## YIR042C (Uncharacterized protein YIR042C), Saccharomyces cerevisiae

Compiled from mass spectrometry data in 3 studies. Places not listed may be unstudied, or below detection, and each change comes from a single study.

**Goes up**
  nitrogen limitation (C/N 30) vs carbon limitation — Saccharomyces cerevisiae chemostat cultures at dilution rate 0.2 per hour — 3.2x (n=2)
  nitrogen limitation (C/N 50) vs carbon limitation — Saccharomyces cerevisiae chemostat cultures at dilution rate 0.2 per hour — 3.9x (n=2)
  nitrogen limitation (C/N 115) vs carbon limitation — Saccharomyces cerevisiae chemostat cultures at dilution rate 0.2 per hour — 5x (n=2)

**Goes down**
  spe1 deletion vs wild type, both under 6 h nitrogen starvation — Saccharomyces cerevisiae BY4741 yeast cells — quantified only in wild type (n=4)
  atg13 pho81 double deletion vs wild type, both under nitrogen starvation — Saccharomyces cerevisiae W303-derived yeast cells — 1.5x (n=3)